Homo sapiens GRK4 – G protein-coupled receptor kinase 4 [P32298]

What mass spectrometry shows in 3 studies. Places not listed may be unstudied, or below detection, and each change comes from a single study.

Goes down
• human A549 lung carcinoma cells | cisplatin vs dimethylformamide vehicle | 1.7x (n=5)
• human HEK293 cells | ATP5F1B knockout vs wild type | 1.7x (n=3)
• human UM-Chor1 chordoma cells expressing Cas9 | TBXT-inhibiting DARPin D4 vs control DARPin E3_5, both with IGFBP3 knockout | quantified only in IGFBP3 KO (n=3)